Naringenin 7-glucuronide

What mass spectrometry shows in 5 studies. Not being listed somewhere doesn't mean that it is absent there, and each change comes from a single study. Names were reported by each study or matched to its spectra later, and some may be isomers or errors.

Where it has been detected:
- urine (Homo sapiens) — 2 studies
- cecal contents (Mus musculus) — 1 study
- cecal contents (Mus musculus with Clostridioides difficile) — 1 study
- cecum (Mus musculus with Escherichia coli) — 1 study
- proximal small intestine contents (Mus musculus) — 1 study
- mid small intestine contents (Mus musculus) — 1 study
- distal small intestine contents (Mus musculus) — 1 study

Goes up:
- amoxicillin vs vehicle, in luminal contents of the cecum of C57BL/6 mice: 5.6x (n=6)
- amoxicillin vs vehicle, in luminal contents of the distal small intestine of C57BL/6 mice: 6.5x (n=6)
- amoxicillin vs vehicle, in luminal contents of the mid small intestine of C57BL/6 mice: 4.6x (n=6)
- 4-day vegetarian diet vs habitual omnivorous diet, in urine of healthy omnivorous adult women: 6.4x (n=35)

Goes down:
- 30 h after C. difficile challenge vs before challenge, in cecal content of cefoperazone-treated adult C57BL/6 mice: 4x (n=7)